# PA2745 – Probable hydrolase, Pseudomonas aeruginosa

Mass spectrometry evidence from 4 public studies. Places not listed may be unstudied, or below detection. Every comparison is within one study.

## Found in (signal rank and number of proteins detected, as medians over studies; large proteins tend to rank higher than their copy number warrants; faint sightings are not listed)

• cultured cells | no. 2300 of 3800 (3 studies, 1200 to 2400)

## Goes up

• Pseudomonas aeruginosa cultured in LB medium to early stationary phase; oxaborole-resistant mutant 5 vs wild type: quantified only in Mutant 5 (n=4)
• Pseudomonas aeruginosa cultured in LB medium to early stationary phase; oxaborole-resistant mutant 10 vs wild type: quantified only in Mutant 10 (n=4)
• Pseudomonas aeruginosa cultured in LB medium to early stationary phase; oxaborole-resistant mutant 11 vs wild type: quantified only in Mutant 11 (n=4)

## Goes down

• Pseudomonas aeruginosa clinical isolate LESB58 grown in cation-adjusted Mueller-Hinton broth; carbenicillin (4 h) vs untreated 4 h control: 1.8× (n=4)